Title: Tead4 (Transcriptional enhancer factor TEF-3), Mus musculus

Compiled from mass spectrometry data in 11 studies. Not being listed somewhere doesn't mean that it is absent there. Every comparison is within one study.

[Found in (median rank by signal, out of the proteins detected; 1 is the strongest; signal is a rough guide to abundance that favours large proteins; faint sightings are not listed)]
  liver  #4400 of 11000 (1 study)
  embryonic stem cells  #3000 of 4900 (3 studies, 2600 to 3100)
  NIH-3T3 cells  #3400 of 6200 (2 studies, 2700 to 4100)

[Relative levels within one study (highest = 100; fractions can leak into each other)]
  kidney 100, liver 55, brain 13

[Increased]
  mouse oocytes and preimplantation embryos; 8-cell embryo vs 4-cell embryo: quantified only in 8-cell (n=3)

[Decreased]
  epiblast-like cells differentiated for 48 h from mouse J1 embryonic stem cells vs naive mouse J1 embryonic stem cells cultured in 2i/LIF; epiblast-like cells (48 h differentiation) vs naive embryonic stem cells, both wild type: 5-fold (n=3)
  right ventricle of mice; Pkp2 conditional knockout vs control: 1.7-fold (n=5)

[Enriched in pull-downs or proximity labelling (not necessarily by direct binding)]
  anti-FLAG pull-downs from mouse C2C12 myotubes differentiated for 72 h and transduced with retrovirus; VGLL3-Flag pull-down vs empty vector control, differentiated myotubes: quantified only in Myotube VGLL3 (n=3)
  anti-FLAG pull-downs from conditionally immortalized mouse podocytes (hsMPs) expressing 3XFLAG-tagged protein; 3XFLAG-YAP pull-down vs 3XFLAG-Ruby pull-down: quantified only in YAP bait (n=5)
  anti-FLAG pull-downs from conditionally immortalized mouse podocytes (hsMPs) expressing 3XFLAG-tagged protein; 3XFLAG-TAZ pull-down vs 3XFLAG-Ruby pull-down: quantified only in TAZ bait (n=5)
  anti-KLF5 and control IgG immunoprecipitations from mouse trophoblast stem cells; KLF5 antibody pull-down vs IgG control: quantified only in TSC KLF5 (n=3)

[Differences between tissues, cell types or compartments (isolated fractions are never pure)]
  Mus musculus; kidney vs brain: 7.5-fold higher (n=2)
  Mus musculus; liver vs brain: 4.2-fold higher (n=2)